Tc00.1047053507641.160, Major vault protein in Trypanosoma cruzi

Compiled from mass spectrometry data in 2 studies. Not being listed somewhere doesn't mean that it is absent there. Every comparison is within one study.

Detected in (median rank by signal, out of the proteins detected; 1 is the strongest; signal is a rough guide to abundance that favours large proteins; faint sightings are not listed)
epimastigotes  #710 of 7500 (1 study)
trypomastigotes  #1100 of 3400 (1 study)
amastigotes  #1400 of 4700 (1 study)
cultured cells  #1300 of 1900 (1 study)

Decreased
amastigote vs epimastigote stage — Trypanosoma cruzi CL Brener parasites — 2.6× (n=8)